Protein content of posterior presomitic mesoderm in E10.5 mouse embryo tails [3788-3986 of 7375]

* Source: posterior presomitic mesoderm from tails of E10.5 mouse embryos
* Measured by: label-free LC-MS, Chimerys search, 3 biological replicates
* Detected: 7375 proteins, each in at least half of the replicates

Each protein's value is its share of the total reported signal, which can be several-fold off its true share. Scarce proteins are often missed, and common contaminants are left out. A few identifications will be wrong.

* Klhdc2, Kelch domain-containing protein 2; 14 ppm
* Rnf31, Putative Ariadne-like ubiquitin ligase PAUL; 14 ppm
* Map3k20, Mitogen-activated protein kinase kinase kinase 20; 14 ppm
* Palm3, Paralemmin-3; 14 ppm
* Ss18, Protein SSXT; 14 ppm
* Lnpk, Endoplasmic reticulum junction formation protein lunapark; 14 ppm
* Tmf1, TATA element modulatory factor; 14 ppm
* Gstm2, Glutathione S-transferase Mu 2; 14 ppm
* Gdpgp1, GDP-D-glucose phosphorylase 1; 14 ppm
* Coro1a, Coronin; 14 ppm
* Slc39a7, Solute carrier family 39 (Zinc transporter), member 7; 14 ppm
* Brk1, Protein BRICK1; 14 ppm
* Gtse1, G two S phase expressed protein 1, isoform CRA_a; 14 ppm
* Dennd4c, DENN domain-containing protein 4C; 14 ppm
* Lrch2, Leucine-rich repeat and calponin homology domain-containing protein 2; 14 ppm
* Prpsap2, Putative uncharacterized protein; 14 ppm
* Cd81, CD81 antigen; 14 ppm
* Mrps28, Small ribosomal subunit protein bS1m; 14 ppm
* Unc119b, Protein unc-119 homolog B; 14 ppm
* Khnyn, Protein KHNYN; 14 ppm
* Ufm1, Ubiquitin-fold modifier 1; 14 ppm
* Tnrc6a, Trinucleotide repeat-containing gene 6A protein; 14 ppm
* Phf10, PHD finger protein 10; 14 ppm
* Chmp2b, Charged multivesicular body protein 2b; 14 ppm
* Rab5b, small monomeric GTPase; 14 ppm
* Ostc, Oligosaccharyltransferase complex subunit OSTC; 14 ppm
* Baz2a, Bromodomain adjacent to zinc finger domain protein 2A; 14 ppm
* Plch1, Phosphoinositide phospholipase C; 14 ppm
* Cep97, Centrosomal protein of 97 kDa; 14 ppm
* Nfu1, NFU1 iron-sulfur cluster scaffold homolog, mitochondrial; 14 ppm
* Grpel2, GrpE protein homolog 2, mitochondrial; 14 ppm
* Rab11fip1, Rab11 family-interacting protein 1; 14 ppm
* Cdipt, CDP-diacylglycerol--inositol 3-phosphatidyltransferase; 14 ppm
* Terf2ip, Telomeric repeat-binding factor 2-interacting protein 1; 14 ppm
* Coasy, Bifunctional coenzyme A synthase; 14 ppm
* Rexo2, Putative uncharacterized protein; 14 ppm
* Q80X32, UPF0461 protein C5orf24 homolog; 14 ppm
* Psmg4, Proteasome assembly chaperone 4; 13 ppm
* Ralgps2, Ras-specific guanine nucleotide-releasing factor RalGPS2; 13 ppm
* B3galt6, Beta-1,3-galactosyltransferase 6; 13 ppm
* Yes1, Tyrosine-protein kinase Yes; 13 ppm
* Ctsl, Procathepsin L; 13 ppm
* Taco1, Translational activator of cytochrome c oxidase 1; 13 ppm
* Smg8, Nonsense-mediated mRNA decay factor SMG8; 13 ppm
* Nipsnap1, Protein NipSnap homolog 1; 13 ppm
* Ago1, Protein argonaute-1; 13 ppm
* Tk1, Thymidine kinase; 13 ppm
* Iah1, Isoamyl acetate-hydrolyzing esterase 1 homolog; 13 ppm
* Clp1, Polyribonucleotide 5'-hydroxyl-kinase Clp1; 13 ppm
* Kif3a, Kinesin-like protein; 13 ppm
* Bag5, BAG family molecular chaperone regulator 5; 13 ppm
* Dpcd, Protein DPCD; 13 ppm
* Hmg20b, SWI/SNF-related matrix-associated actin-dependent regulator of chromatin subfamily E member 1-related; 13 ppm
* Tango6, Transport and Golgi organization protein 6 homolog; 13 ppm
* Kank1, KN motif and ankyrin repeat domains 1; 13 ppm
* Khdc4, KH homology domain-containing protein 4; 13 ppm
* Trappc4, Putative uncharacterized protein; 13 ppm
* Ift140, Intraflagellar transport protein 140 homolog; 13 ppm
* Mycbp, c-Myc-binding protein; 13 ppm
* Mrps12, Small ribosomal subunit protein uS12m; 13 ppm
* Dr1, Putative uncharacterized protein; 13 ppm
* Rbm42, RNA-binding protein 42; 13 ppm
* Polr3c, DNA-directed RNA polymerase III subunit RPC3; 13 ppm
* Trmt10c, tRNA methyltransferase 10 homolog C; 13 ppm
* Ethe1, Persulfide dioxygenase ETHE1, mitochondrial; 13 ppm
* Jade3, Protein Jade-3; 13 ppm
* Hjurp, Holliday junction recognition protein; 13 ppm
* Dag1, Dystroglycan 1; 13 ppm
* Arhgap28, Rho GTPase-activating protein 28; 13 ppm
* Prpf18, Pre-mRNA-splicing factor 18; 13 ppm
* Ddx11, ATP-dependent DNA helicase DDX11; 13 ppm
* Casp7, Caspase-7; 13 ppm
* Stx5, Syntaxin-5; 13 ppm
* Ntan1, Protein N-terminal asparagine amidohydrolase; 13 ppm
* Gpaa1, GPI-anchor transamidase component GPAA1; 13 ppm
* Dab2ip, Putative uncharacterized protein; 13 ppm
* Mfge8, Lactadherin; 13 ppm
* Praf2, PRA1 family protein 2; 13 ppm
* Rufy1, RUN and FYVE domain-containing protein 1; 13 ppm
* Rxrb, Retinoid X receptor beta; 13 ppm
* 2410002F23Rik, RIKEN cDNA 2410002F23 gene; 13 ppm
* Gpatch4, G patch domain-containing protein 4; 13 ppm
* Foxk1, Forkhead box protein K1; 13 ppm
* Akt1s1, Proline-rich AKT1 substrate 1; 13 ppm
* Kif20b, Kinesin-like protein KIF20B; 13 ppm
* Mphosph8, M-phase phosphoprotein 8; 13 ppm
* Dnajb6, DnaJ homolog subfamily B member 6; 13 ppm
* Hebp2, Heme-binding protein 2; 13 ppm
* Bud13, BUD13 homolog; 13 ppm
* Tmem106b, Transmembrane protein 106B; 13 ppm
* Tfap4, Activator protein 4; 13 ppm
* Med20, Mediator of RNA polymerase II transcription subunit 20; 13 ppm
* Raph1, Ras association (RalGDS/AF-6) and pleckstrin homology domains 1; 13 ppm
* Comt, Catechol O-methyltransferase; 13 ppm
* Terf2, Telomeric repeat-binding factor 2; 13 ppm
* Ambra1, Activating molecule in BECN1-regulated autophagy protein 1; 13 ppm
* Cap2, Adenylyl cyclase-associated protein 2; 13 ppm
* Slc25a20, Solute carrier family 25 (Mitochondrial carnitine/acylcarnitine translocase), member 20; 13 ppm
* Vps16, Vacuolar protein sorting 16 (Yeast); 13 ppm
* Rars2, Probable arginine--tRNA ligase, mitochondrial; 13 ppm
* Bphl, Putative uncharacterized protein; 13 ppm
* Ciao2b, Cytosolic iron-sulfur assembly component 2B; 13 ppm
* Mib1, Mib1 protein; 13 ppm
* Zmym3, Zinc finger MYM-type protein 3; 13 ppm
* Polr1d, DNA-directed RNA polymerases I and III subunit RPAC2; 13 ppm
* Dmtn, Dematin; 13 ppm
* Lmo4, LIM domain transcription factor LMO4; 13 ppm
* Bcr, Breakpoint cluster region protein; 13 ppm
* Ndufa11, NADH dehydrogenase [ubiquinone] 1 alpha subcomplex subunit 11; 13 ppm
* Ndufaf1, Complex I intermediate-associated protein 30, mitochondrial; 13 ppm
* Uevld, Ubiquitin-conjugating enzyme E2 variant 3; 13 ppm
* Szrd1, SUZ RNA-binding domain-containing; 13 ppm
* Fut11, Fucosyltransferase 11; 13 ppm
* Tssc4, U5 small nuclear ribonucleoprotein TSSC4; 13 ppm
* Galk2, Putative uncharacterized protein; 13 ppm
* Isg20l2, Interferon-stimulated 20 kDa exonuclease-like 2; 13 ppm
* Gfm2, Ribosome-releasing factor 2, mitochondrial; 13 ppm
* Pura, Transcriptional activator protein Pur-alpha; 13 ppm
* Abitram, Protein Abitram; 13 ppm
* Tns3, Tensin-3; 13 ppm
* Mrpl27, Large ribosomal subunit protein bL27m; 13 ppm
* Fgd1, FYVE, RhoGEF and PH domain-containing protein 1; 13 ppm
* Paxbp1, Uncharacterized protein; 13 ppm
* Auts2, Autism susceptibility gene 2 protein homolog; 13 ppm
* Taf6, Transcription initiation factor TFIID subunit 6; 13 ppm
* Trappc5, Trafficking protein particle complex subunit 5; 13 ppm
* Snf8, Vacuolar-sorting protein SNF8; 13 ppm
* Cep43, Centrosomal protein 43; 13 ppm
* Acss2, Acetyl-coenzyme A synthetase, cytoplasmic; 13 ppm
* Ccdc8, Coiled-coil domain-containing protein 8 homolog; 13 ppm
* Nsmaf, Protein FAN; 13 ppm
* Cog6, Conserved oligomeric Golgi complex subunit 6; 13 ppm
* Abhd12, Lysophosphatidylserine lipase ABHD12; 13 ppm
* Nkap, NF-kappa-B-activating protein; 13 ppm
* Thbs1, Putative uncharacterized protein; 13 ppm
* Znf609, Zinc finger protein 609; 13 ppm
* Ranbp10, Ran-binding protein 10; 13 ppm
* Mrps11, 28S ribosomal protein S11, mitochondrial; 13 ppm
* Ccna2, Cyclin-A2; 13 ppm
* Drap1, Dr1-associated corepressor; 13 ppm
* Kif18a, Kinesin-like protein KIF18A; 13 ppm
* Bnip1, Vesicle transport protein SEC20; 13 ppm
* C1d, Nuclear nucleic acid-binding protein C1D; 13 ppm
* Prkar2b, cAMP-dependent protein kinase type II-beta regulatory subunit; 13 ppm
* Pcbd1, Pterin-4-alpha-carbinolamine dehydratase; 13 ppm
* Clip2, CAP-Gly domain-containing linker protein 2; 13 ppm
* Ddx3y, ATP-dependent RNA helicase DDX3Y; 13 ppm
* Mtf2, Metal-response element-binding transcription factor 2; 13 ppm
* Syf2, Pre-mRNA-splicing factor SYF2; 13 ppm
* Kbtbd2, MKIAA1489 protein; 13 ppm
* Tamm41, Phosphatidate cytidylyltransferase, mitochondrial; 13 ppm
* Ppp3r1, Calcineurin subunit B type 1; 13 ppm
* Ccdc85c, Coiled-coil domain-containing protein 85C; 13 ppm
* Pggt1b, Protein geranylgeranyltransferase type I, beta subunit; 12 ppm
* Cirbp, Cold-inducible RNA-binding protein; 12 ppm
* Rictor, Rapamycin-insensitive companion of mTOR; 12 ppm
* Ddx49, Probable ATP-dependent RNA helicase DDX49; 12 ppm
* Cox15, Heme A synthase COX15; 12 ppm
* Spdl1, Protein Spindly; 12 ppm
* Rere, Arginine-glutamic acid dipeptide repeats protein; 12 ppm
* Slbp, Histone RNA hairpin-binding protein; 12 ppm
* Dapk3, Death-associated kinase 3, isoform CRA_a; 12 ppm
* Igf2, Insulin-like growth factor 2; 12 ppm
* Tgm2, Protein-glutamine gamma-glutamyltransferase 2; 12 ppm
* Arl14ep, ARL14 effector protein; 12 ppm
* Pitpnm2, Membrane-associated phosphatidylinositol transfer protein 2; 12 ppm
* Gemin6, Gem-associated protein 6; 12 ppm
* Ubr3, E3 ubiquitin-protein ligase UBR3; 12 ppm
* Shcbp1, SHC SH2 domain-binding protein 1; 12 ppm
* Trp53i11, Tumor protein p53-inducible protein 11; 12 ppm
* Fam107b, Protein FAM107B; 12 ppm
* Ifitm1, Interferon-induced transmembrane protein 1; 12 ppm
* Cyp20a1, Cytochrome P450 20A1; 12 ppm
* Dctn6, Dynactin subunit 6; 12 ppm
* Dctd, Deoxycytidylate deaminase; 12 ppm
* Hspa4l, Heat shock 70 kDa protein 4L; 12 ppm
* Fmnl3, Formin-like protein 3; 12 ppm
* Ints12, Integrator complex subunit 12; 12 ppm
* Commd9, COMM domain-containing protein 9; 12 ppm
* Zng1, Zinc-regulated GTPase metalloprotein activator 1; 12 ppm
* Med27, Mediator of RNA polymerase II transcription subunit 27; 12 ppm
* Spice1, Spindle and centriole-associated protein 1; 12 ppm
* Acp2, Lysosomal acid phosphatase; 12 ppm
* Cdan1, Codanin-1; 12 ppm
* Ubp1, Upstream-binding protein 1; 12 ppm
* Phc2, Polyhomeotic-like protein 2; 12 ppm
* Tfb1m, Dimethyladenosine transferase 1, mitochondrial; 12 ppm
* Vipas39, Spermatogenesis-defective protein 39 homolog; 12 ppm
* Sdf4, 45 kDa calcium-binding protein; 12 ppm
* Arid4b, AT-rich interactive domain-containing protein 4B; 12 ppm
* Sel1l, MKIAA4137 protein; 12 ppm
* Mmp14, Matrix metalloproteinase-14; 12 ppm
* Scoc, Short coiled-coil protein; 12 ppm
* Cdebp, CDE1-binding protein CDEBP; 12 ppm
* Frzb, Secreted frizzled-related protein 3; 12 ppm
* Limk2, LIM domain kinase 2; 12 ppm
* Dhcr7, 7-dehydrocholesterol reductase; 12 ppm
* Ly75, Lymphocyte antigen 75; 12 ppm
* Ppp1r21, Protein phosphatase 1 regulatory subunit 21; 12 ppm